**YAP1801 Clathrin coat assembly protein AP180A in Saccharomyces cerevisiae**

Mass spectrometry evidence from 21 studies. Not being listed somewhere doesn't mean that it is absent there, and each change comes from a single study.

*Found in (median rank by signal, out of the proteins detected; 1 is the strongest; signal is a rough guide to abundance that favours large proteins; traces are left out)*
- meiotic cells  no. 1500 of 2600 (1 study)
- cultured cells  no. 1900 of 3900 (14 studies, middle half 1700 to 2500)

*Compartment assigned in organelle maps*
- plasma membrane  yeast cells

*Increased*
- tunicamycin (4 h) vs untreated [wild-type Saccharomyces cerevisiae cells grown in SCD medium]: 1.9-fold (n=4)
- nocodazole mitotic arrest (90 min) vs early S-phase (30 min) after release from G1 [W303 Saccharomyces cerevisiae cells synchronized in G1 with alpha factor and released]: 1.3-fold (n=3)
- 2 h glycerol at 37°C vs glucose, wild type [Saccharomyces cerevisiae BY4741 cells]: 1.7-fold (n=4)
- oleate vs glucose as carbon source [whole cells of Saccharomyces cerevisiae strain BY4741]: 1.9-fold (n=4)

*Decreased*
- 2 h recovery vs YPE growth, wild type [Saccharomyces cerevisiae cells]: 1.5-fold (n=3)

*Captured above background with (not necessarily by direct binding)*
- HA-PUB1 WT pull-down vs background control pull-down [anti-HA pull-downs from Saccharomyces cerevisiae cell lysates]: 3.8-fold (n=5)
- HA-PUB1 mutant N pull-down vs background control pull-down [anti-HA pull-downs from Saccharomyces cerevisiae cell lysates]: 3.3-fold (n=5)
- eGFP-Atg8 pull-down (wild-type Ede1) vs untagged control [anti-GFP pull-downs from rapamycin-treated Saccharomyces cerevisiae cells]: 570-fold (n=4)
- eGFP-Atg8 pull-down vs untagged control [anti-GFP pull-downs from rapamycin-treated Saccharomyces cerevisiae cells]: 8.9-fold (n=4)